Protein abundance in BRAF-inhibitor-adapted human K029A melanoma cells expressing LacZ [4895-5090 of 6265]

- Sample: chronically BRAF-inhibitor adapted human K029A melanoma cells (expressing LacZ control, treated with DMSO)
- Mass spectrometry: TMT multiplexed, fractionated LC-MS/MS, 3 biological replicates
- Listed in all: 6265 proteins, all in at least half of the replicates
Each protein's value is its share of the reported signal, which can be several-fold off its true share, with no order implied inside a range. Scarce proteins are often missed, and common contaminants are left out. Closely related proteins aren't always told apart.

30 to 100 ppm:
- AKR1C3 Aldo-keto reductase family 1 member C3 [P42330]
- ARMT1 Damage-control phosphatase ARMT1 [Q9H993]
- CACNA2D1 Voltage-dependent calcium channel subunit alpha-2/delta-1 [P54289]
- CAVIN3 Caveolae-associated protein 3 [E9PIE3]
- CCDC174 Coiled-coil domain-containing protein 174 [Q6PII3]
- CDAN1 Codanin-1 [Q8IWY9]
- CDC123 Translation initiation factor eIF2 assembly protein [O75794]
- CDC42SE2 CDC42 small effector protein 2 [Q9NRR3]
- CEP85 Centrosomal protein of 85 kDa [Q6P2H3]
- CHLSN Protein cholesin [Q9BRJ6]
- CHMP2A Charged multivesicular body protein 2a [M0R1T5]
- CMSS1 Protein CMSS1 [Q9BQ75]
- CORO1A Coronin-1A [P31146]
- CXXC1 CXXC-type zinc finger protein 1 [Q9P0U4]
- DBI Acyl-CoA-binding protein [P07108]
- DDT D-dopachrome decarboxylase [J3KQ18]
- DDX39A ATP-dependent RNA helicase DDX39A [O00148]
- DLG1 Disks large homolog 1 [Q12959]
- DPH2 2-(3-amino-3-carboxypropyl)histidine synthase subunit 2 [Q9BQC3]
- DPYD Dihydropyrimidine dehydrogenase [NADP(+)] [Q12882]
- DTWD1 tRNA-uridine aminocarboxypropyltransferase 1 [Q8N5C7]
- EIF4H Eukaryotic translation initiation factor 4H [Q15056]
- ELP6 Elongator complex protein 6 [Q0PNE2]
- EMC7 Endoplasmic reticulum membrane protein complex subunit 7 [Q9NPA0]
- EPHA3 Ephrin type-A receptor 3 [P29320]
- FAM83D Chromosome 20 open reading frame 129 [A0A087WXK8]
- FAM83G Protein FAM83G [A6ND36]
- FANCB Fanconi anemia group B protein [Q8NB91]
- FBXO17 F-box only protein 17 [Q96EF6]
- FCHO2 F-BAR domain only protein 2 [Q0JRZ9]
- FRMD4A FERM domain containing 4A, isoform CRA_c [Q5T376]
- GALNT1 Polypeptide N-acetylgalactosaminyltransferase 1 [Q10472]
- GET3 ATPase GET3 [O43681]
- GNAI1 Guanine nucleotide-binding protein G(i) subunit alpha-1 [P63096]
- GNG2 Guanine nucleotide-binding protein subunit gamma [G3V2N0]
- GPBP1L1 Vasculin-like protein 1 [Q9HC44]
- HELZ2 3'-5' exoribonuclease HELZ2 [Q9BYK8]
- HLA-DMA HLA class II histocompatibility antigen, DM alpha chain [P28067]
- HLA-DQB1 HLA class II histocompatibility antigen, DQ beta 1 chain [P01920]
- HPS5 BLOC-2 complex member HPS5 [Q9UPZ3]
- HSP90AB4P Putative heat shock protein HSP 90-beta 4 [Q58FF6]
- IMP3 U3 small nucleolar ribonucleoprotein protein IMP3 [Q9NV31]
- INO80E INO80 complex subunit E [Q8NBZ0]
- INPP4A Inositol polyphosphate-4-phosphatase type I A [Q96PE3]
- IPPK Inositol-pentakisphosphate 2-kinase [Q9H8X2]
- IRF2BP1 Interferon regulatory factor 2-binding protein 1 [Q8IU81]
- JADE3 Protein Jade-3 [Q92613]
- KCMF1 E3 ubiquitin-protein ligase KCMF1 [Q9P0J7]
- KIF1C Kinesin-like protein KIF1C [O43896]
- KIFC3 Kinesin-like protein KIFC3 [Q9BVG8]
- LAMTOR1 Ragulator complex protein LAMTOR1 [Q6IAA8]
- LARP1B La-related protein 1B [A0A3B3IT29]
- LDLRAP1 Low density lipoprotein receptor adapter protein 1 [Q5SW96]
- LLPH Protein LLP homolog [Q9BRT6]
- LOXL4 Lysyl oxidase homolog 4 [Q96JB6]
- LRCH3 DISP complex protein LRCH3 [Q96II8]
- LUC7L Putative RNA-binding protein Luc7-like 1 [Q9NQ29]
- LYRM2 LYR motif-containing protein 2 [Q9NU23]
- MAPKAP1 Target of rapamycin complex 2 subunit MAPKAP1 [Q9BPZ7]
- MED28 Mediator of RNA polymerase II transcription subunit 28 [Q9H204]
- MPZL1 Myelin protein zero-like protein 1 [O95297]
- MRPS33 Small ribosomal subunit protein mS33 [Q9Y291]
- MTA3 Metastasis-associated protein MTA3 [Q9BTC8]
- MTX3 Metaxin-3 [Q5HYI7]
- MYDGF Myeloid-derived growth factor [M0QYN0]
- N4BP2L1 NEDD4-binding protein 2-like 1 [Q5TBK1]
- NCOR1 Nuclear receptor corepressor 1 [O75376]
- NDST1 Bifunctional heparan sulfate N-deacetylase/N-sulfotransferase 1 [P52848]
- NDUFB9 NADH dehydrogenase [ubiquinone] 1 beta subcomplex subunit 9 [Q9Y6M9]
- NECTIN2 Nectin-2 [Q92692]
- NR2F2 COUP transcription factor 2 [P24468]
- OCRL Inositol polyphosphate 5-phosphatase OCRL [Q01968]
- OSGEPL1 tRNA N6-adenosine threonylcarbamoyltransferase, mitochondrial [Q9H4B0]
- OVCA2 Esterase OVCA2 [Q8WZ82]
- PAGE2 P antigen family member 2 [Q7Z2X7]
- PCDH1 Protocadherin-1 [Q08174]
- PCMTD1 Protein-L-isoaspartate O-methyltransferase domain-containing protein 1 [Q96MG8]
- PIGG GPI ethanolamine phosphate transferase 2, catalytic subunit [Q5H8A4]
- PLA2G4A Cytosolic phospholipase A2 [P47712]
- PLEKHB2 Pleckstrin homology domain-containing family B member 2 [B7WPA5]
- PMVK Phosphomevalonate kinase [Q15126]
- PNKD Probable thioesterase PNKD [Q8N490]
- POT1 Protection of telomeres protein 1 [Q9NUX5]
- PPIG Peptidyl-prolyl cis-trans isomerase G [Q13427]
- PPTC7 Protein phosphatase PTC7 homolog [Q8NI37]
- PRXL2A Peroxiredoxin-like 2A [Q9BRX8]
- PTGR2 Prostaglandin reductase 2 [Q8N8N7]
- RAB3IL1 Guanine nucleotide exchange factor for Rab-3A [Q8TBN0]
- RARS2 Probable arginine--tRNA ligase, mitochondrial [Q5T160]
- RASSF1 Ras association domain-containing protein 1 [Q9NS23]
- REEP4 Receptor expression-enhancing protein 4 [Q9H6H4]
- RHOF Rho-related GTP-binding protein RhoF [Q9HBH0]
- RNF25 E3 ubiquitin-protein ligase RNF25 [Q96BH1]
- SDF2L1 Stromal cell-derived factor 2-like protein 1 [Q9HCN8]
- SENP5 Sentrin-specific protease 5 [Q96HI0]
- SGTB Small glutamine-rich tetratricopeptide repeat-containing protein beta [Q96EQ0]
- SIPA1L3 Signal-induced proliferation-associated 1-like protein 3 [O60292]
- SLC30A9 Proton-coupled zinc antiporter SLC30A9, mitochondrial [Q6PML9]
- SLF2 SMC5-SMC6 complex localization factor protein 2 [Q8IX21]
- SNRPD3 Small nuclear ribonucleoprotein Sm D3 [P62318]
- SP1 Transcription factor Sp1 [P08047]
- SPG11 Spatacsin [Q96JI7]
- SPRED1 Sprouty-related, EVH1 domain-containing protein 1 [Q7Z699]
- STBD1 Starch-binding domain-containing protein 1 [O95210]
- STRA6 Receptor for retinol uptake STRA6 [Q9BX79]
- SV2A Synaptic vesicle glycoprotein 2A [Q7L0J3]
- TAB2 TGF-beta-activated kinase 1 and MAP3K7-binding protein 2 [Q9NYJ8]
- TAOK2 Serine/threonine-protein kinase TAO2 [Q9UL54]
- TEAD1 Transcriptional enhancer factor TEF-1 [H0YE88]
- THAP4 Peroxynitrite isomerase THAP4 [Q8WY91]
- TMEM201 Transmembrane protein 201 [Q5SNT2]
- TRAF2 TNF receptor-associated factor 2 [Q12933]
- TRNT1 CCA tRNA nucleotidyltransferase 1, mitochondrial [Q96Q11]
- TSPYL4 Testis-specific Y-encoded-like protein 4 [Q9UJ04]
- TUBGCP5 Gamma-tubulin complex component [A0A0G2JSA7]
- UAP1L1 UDP-N-acetylhexosamine pyrophosphorylase-like protein 1 [Q3KQV9]
- UQCC2 Ubiquinol-cytochrome-c reductase complex assembly factor 2 [V5IRT4]
- UQCR10 Cytochrome b-c1 complex subunit 9 [Q9UDW1]
- WDR13 WD repeat-containing protein 13 [Q9H1Z4]
- WDR55 WD repeat-containing protein 55 [Q9H6Y2]
- WDR7 WD repeat-containing protein 7 [Q9Y4E6]
- WDR89 WD repeat-containing protein 89 [Q96FK6]

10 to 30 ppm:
- ABL2 Tyrosine-protein kinase ABL2 [P42684]
- ACBD7 Acyl-CoA-binding domain-containing protein 7 [Q8N6N7]
- ADAT1 tRNA-specific adenosine deaminase 1 [Q9BUB4]
- ADPRH ADP-ribosylhydrolase ARH1 [P54922]
- AHNAK2 Protein AHNAK2 [Q8IVF2]
- AIF1L Allograft inflammatory factor 1-like [Q9BQI0]
- AKR1C1 Aldo-keto reductase family 1 member C1 [Q04828]
- ALKBH4 Alpha-ketoglutarate-dependent dioxygenase alkB homolog 4 [Q9NXW9]
- ANGPTL2 Angiopoietin-related protein 2 [Q9UKU9]
- B3GLCT Beta-1,3-glucosyltransferase [Q6Y288]
- C1orf52 UPF0690 protein C1orf52 [Q8N6N3]
- CACTIN Splicing factor Cactin [Q8WUQ7]
- CDC42EP1 Cdc42 effector protein 1 [Q00587]
- CHMP4A Charged multivesicular body protein 4a [Q9BY43]
- COL4A1 Collagen alpha-1(IV) chain [P02462]
- CSRP2 Cysteine and glycine-rich protein 2 [F8VW96]
- DNAJB12 DnaJ (Hsp40) homolog, subfamily B, member 12, isoform CRA_c [J3KPS0]
- DNASE1L1 Deoxyribonuclease-1-like 1 [P49184]
- DPY19L3 Protein C-mannosyl-transferase DPY19L3 [Q6ZPD9]
- EGFR Epidermal growth factor receptor [P00533]
- EHHADH Peroxisomal bifunctional enzyme [Q08426]
- EHMT1 Histone-lysine N-methyltransferase EHMT1 [Q9H9B1]
- FBXO22 F-box only protein 22 [Q8NEZ5]
- FKBP11 Peptidyl-prolyl cis-trans isomerase FKBP11 [Q9NYL4]
- FOXM1 Forkhead box protein M1 [Q08050]
- GATAD1 GATA zinc finger domain-containing protein 1 [Q8WUU5]
- HLA-DQA1 HLA class II histocompatibility antigen, DQ alpha 1 chain [P01909]
- HOXC10 Homeobox protein Hox-C10 [Q9NYD6]
- HPF1 Histone PARylation factor 1 [Q9NWY4]
- ING1 Inhibitor of growth protein [A0A0C4DFW2]
- INSR Insulin receptor [P06213]
- KLHL9 Kelch-like protein 9 [Q9P2J3]
- MCRIP1 HCG1818442, isoform CRA_a [I3L4Q0]
- MRGBP MRG/MORF4L-binding protein [Q9NV56]
- MTFR1L Mitochondrial fission regulator 1-like [Q9H019]
- NAT14 Probable N-acetyltransferase 14 [Q8WUY8]
- NBR1 Next to BRCA1 gene 1 protein [Q14596]
- NDFIP1 NEDD4 family-interacting protein 1 [Q9BT67]
- NFATC2IP NFATC2-interacting protein [Q8NCF5]
- NSD3 Histone-lysine N-methyltransferase NSD3 [Q9BZ95]
- NUBP2 Cytosolic Fe-S cluster assembly factor NUBP2 [Q9Y5Y2]
- OSGEP tRNA N6-adenosine threonylcarbamoyltransferase [Q9NPF4]
- PIAS1 E3 SUMO-protein ligase PIAS1 [O75925]
- PIK3CD Phosphatidylinositol 4,5-bisphosphate 3-kinase catalytic subunit [Q5SR50]
- PKN1 Serine/threonine-protein kinase N1 [Q16512]
- PMM1 Phosphomannomutase 1 [Q92871]
- POFUT2 GDP-fucose protein O-fucosyltransferase 2 [Q9Y2G5]
- PRDM10 PR domain zinc finger protein 10 [Q9NQV6]
- PRXL2B Prostamide/prostaglandin F synthase [A0A0A0MT35]
- PTAR1 Protein prenyltransferase alpha subunit repeat-containing protein 1 [Q7Z6K3]
- PTBP2 Polypyrimidine tract-binding protein 2 [Q9UKA9]
- PTCD2 Pentatricopeptide repeat-containing protein 2, mitochondrial [Q8WV60]
- RAD17 Cell cycle checkpoint protein RAD17 [O75943]
- RIC1 Guanine nucleotide exchange factor subunit RIC1 [Q4ADV7]
- RUNX3 Runt-related transcription factor 3 [Q13761]
- SHOC2 Leucine-rich repeat protein SHOC-2 [Q9UQ13]
- SLC27A1 Long-chain fatty acid transport protein 1 [Q6PCB7]
- SLC35G2 Solute carrier family 35 member G2 [Q8TBE7]
- SLC41A3 Solute carrier family 41 member 3 [Q96GZ6]
- SORT1 Sortilin [Q99523]
- STX8 Syntaxin-8 [Q9UNK0]
- SYNJ1 Synaptojanin-1 [J3KQV8]
- TBC1D8 TBC1 domain family member 8 [J3KQ40]
- TLCD1 TLC domain-containing protein 1 [Q96CP7]
- TRAPPC6B Trafficking protein particle complex subunit 6B [Q86SZ2]
- TWSG1 Twisted gastrulation protein homolog 1 [Q9GZX9]
- UBN1 Ubinuclein-1 [Q9NPG3]
- UQCC4 Ubiquinol-cytochrome c reductase complex assembly factor 4 [Q4G0I0]
- USF2 cDNA FLJ60670, highly similar to Upstream stimulatory factor 2 [B4DLJ1]
- WASHC2A WASH complex subunit 2A [Q641Q2]
- WDSUB1 WD repeat, SAM and U-box domain-containing protein 1 [Q8N9V3]
- WRN Bifunctional 3'-5' exonuclease/ATP-dependent helicase WRN [Q14191]
- WWC2 Protein WWC2 [Q6AWC2]
- ZBED1 E3 SUMO-protein ligase ZBED1 [O96006]